== Acidic metabolites and exposure markers in urine from inner-city school children with asthma (reversed-phase negative mode) ==

Spot urine was collected at baseline from elementary school children with physician-diagnosed asthma in inner-city schools taking part in a classroom air-cleaner and pest-management trial. Children with poorly and with well-controlled asthma are pooled. The study aimed to measure urinary biomarkers of everyday chemical exposures such as phenols, parabens and phthalates alongside endogenous metabolites, here by reversed-phase chromatography with negative-mode high-resolution mass spectrometry.

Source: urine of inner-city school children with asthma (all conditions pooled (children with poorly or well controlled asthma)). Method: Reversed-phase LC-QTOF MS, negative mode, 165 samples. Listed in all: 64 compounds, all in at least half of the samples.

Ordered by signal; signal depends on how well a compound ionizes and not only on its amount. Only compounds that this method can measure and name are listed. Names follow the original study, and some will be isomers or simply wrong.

• Indoxyl sulfate
• Hippuric acid
• Azelaic acid
• Phenylacetic acid
• Hydroxyphenyllactic acid
• Suberic acid
• Salsolinol
• Pimelic acid — found in 160 of 165
• Cholic acid
• Citraconic acid — found in 148 of 165
• 2-Oxoglutaric acid — found in 157 of 165
• Itaconic acid — found in 153 of 165
• 2-Hydroxybutyric acid
• Vanillylmandelic acid
• Sebacic acid
• 2-Oxoadipic acid
• Adipic acid — found in 164 of 165
• 3-Methylglutaric acid
• 3-(2-Hydroxyphenyl)propanoic acid — found in 161 of 165
• Homovanillic acid
• 3-Methyl-2-oxovaleric acid — found in 164 of 165
• Homogentisic acid
• 2-Methylglutaric acid — found in 152 of 165
• Anthranilic acid or 4-Aminobenzoic acid — found in 164 of 165
• Mandelic acid
• 4-Hydroxybenzoic acid
• 4-Hydroxyphenylacetic acid — found in 157 of 165
• 2-Hydroxyphenylacetic acid — found in 155 of 165
• Octanoic acid
• Guaiacol
• 3-Methyl-2-oxindole
• Riboflavin — found in 158 of 165
• Butylparaben
• 2-Hydroxy-4-(methylthio)butanoic acid — found in 115 of 165
• Ethylmalonic acid — found in 162 of 165
• N-Acetylleucine — found in 161 of 165
• Dodecanedioic acid — found in 162 of 165
• Pregnenolone sulfate — found in 163 of 165
• Indole-3-acetic acid
• N-Acetylphenylalanine — found in 162 of 165
• Sorbic acid — found in 115 of 165
• Indole-3-ethanol — found in 163 of 165
• m-Coumaric acid — found in 159 of 165
• Hydroxybutyl phthalate — found in 151 of 165
• Dihydroxyacetone phosphate
• Cortisone — found in 151 of 165
• 4-Quinolinecarboxylic acid — found in 147 of 165
• Hydroquinone — found in 152 of 165
• Salicylic acid — found in 144 of 165
• 10-Hydroxydecanoic acid — found in 125 of 165
• Glycocholic acid
• Biotin
• Monoethyl phthalate — found in 142 of 165
• Cortisol — found in 141 of 165
• Elaidic acid or Oleic acid or Petroselinic acid
• N-Formylmethionine — found in 118 of 165
• Rosmarinic acid
• Normetanephrine
• Ferulic acid — found in 120 of 165
• Bisphenol S — found in 89 of 165
• Glycochenodeoxycholic acid — found in 164 of 165
• Indoleacetaldehyde — found in 84 of 165
• trans-Resveratrol — found in 109 of 165
• Deoxycholic acid — found in 87 of 165

Indoxyl sulfate and hippuric acid, both products of gut microbial metabolism of dietary tryptophan and polyphenols, lead the list by a wide margin. Further down are dicarboxylic acids such as azelaic, suberic and sebacic acid, and catecholamine end products such as vanillylmandelic and homovanillic acid. Markers of consumer-product exposure are also detected, including butylparaben, monoethyl phthalate, a hydroxybutyl phthalate and bisphenol S.